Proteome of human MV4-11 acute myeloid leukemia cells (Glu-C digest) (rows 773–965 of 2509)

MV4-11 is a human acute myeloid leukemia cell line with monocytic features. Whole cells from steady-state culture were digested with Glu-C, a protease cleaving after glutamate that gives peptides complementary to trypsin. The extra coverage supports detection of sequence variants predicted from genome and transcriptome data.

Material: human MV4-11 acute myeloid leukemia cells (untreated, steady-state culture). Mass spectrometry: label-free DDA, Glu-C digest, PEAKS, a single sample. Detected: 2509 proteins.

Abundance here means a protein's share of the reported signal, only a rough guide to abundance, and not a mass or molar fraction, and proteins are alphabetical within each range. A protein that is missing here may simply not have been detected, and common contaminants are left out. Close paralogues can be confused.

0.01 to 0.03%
* ACTR2
* ADPRS
* ADRM1
* AFG3L2
* AK3
* ALDH16A1
* AP3S1
* ATIC
* BCAS2
* BLOC1S2
* BOP1
* BUB3
* CACYBP
* CAPN1
* CAPNS1
* CCDC43
* CCDC9
* CD2BP2
* CDK1
* CELF2
* CERS2
* CFAP298
* CHCHD2
* CHMP2A
* CHMP4B
* CHMP5
* CHORDC1
* CKAP5
* CLEC11A
* CLINT1
* CLUH
* CNOT9
* COPS3
* CORO7
* CSNK2A1
* CTSZ
* CWF19L1
* CWF19L2
* CYC1
* CYCS
* CZIB
* DCTN3
* DCTPP1
* DDX3X
* DDX42
* DENND10
* DENND3
* DHRS7
* EFHD2
* EIF2S3
* EIF3M
* ELAC2
* ERMP1
* ETF1
* EVI2B
* FAM136A
* FERMT3
* FLYWCH2
* FTSJ3
* GAR1
* GGCT
* GMIP
* GRB2
* GRHPR
* GRWD1
* GSTK1
* GTF2F2
* GTF3C6
* H1-10
* HBS1L
* HCCS
* HMGB3
* HMGCS1
* HMGN1
* HNRNPUL1
* HVCN1
* HYPK
* ICAM3
* IDH3B
* IGF2R
* ILF3
* ILKAP
* INSR
* IPO5
* ITGA4
* KGD4
* KIF4A
* KRI1
* LARP4B
* LSM7
* LSP1
* LYRM7
* MAP2K1
* MAP2K2
* MAPK1
* MAT2A
* MRC2
* MRPL9
* MRPS17
* MYBBP1A
* NAPG
* NDUFA8
* NDUFB10
* NDUFB11
* NDUFB5
* NDUFB6
* NDUFB7
* NDUFV1
* NELFA
* NELFB
* NENF
* NIFK
* NIPSNAP2
* NKRF
* NOL6
* NUDCD2
* NUDCD3
* NUFIP2
* NUP155
* NUP50
* NUP93
* NUTF2
* OCIAD1
* OGDH
* OTULIN
* PAIP2
* PCNP
* PEPD
* PFDN1
* PFDN4
* PHPT1
* POLR1D
* POR
* PPIH
* PPP1R9B
* PPP2CA
* PRPF31
* PSMA3
* PSMD10
* PSMD13
* PSMD2
* PSPH
* PTK2B
* PYCR1
* PYCR2
* QRICH1
* RAP1GDS1
* RAVER1
* RBM39
* RDX
* RFC2
* RFC3
* RNF126
* RPAP3
* RPL27A
* RRM1
* SAR1A
* SDCBP
* SDF2L1
* SF3B4
* SF3B5
* SH3KBP1
* SLC43A3
* SMS
* SMU1
* SNAP23
* SNAP29
* SPC25
* SPCS2
* SRP14
* SRPRB
* STK10
* STX7
* SUCLG1
* SYMPK
* THUMPD1
* THUMPD3
* TIPRL
* TMED2
* TPD52L2
* TXNDC17
* UBE2D2
* UQCRB
* UROD
* VAV1
* VBP1
* WAS
* XPNPEP1
* YWHAZ
* ZC3H15
* ZMAT2
* ZNF326
* ZPR1